CG18512 – Uncharacterized protein, isoform B in Drosophila melanogaster [Q9W2Z7]

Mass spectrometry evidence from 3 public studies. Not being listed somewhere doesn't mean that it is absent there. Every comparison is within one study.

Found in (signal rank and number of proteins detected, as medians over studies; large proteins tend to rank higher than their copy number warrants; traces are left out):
larva  #800 of 5000 (1 study)
female reproductive tract  #920 of 1700 (1 study)
prepupa  #2800 of 6900 (1 study)

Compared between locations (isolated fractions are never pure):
Drosophila melanogaster; jump muscle vs flight muscle: 1.7-fold lower (n=2)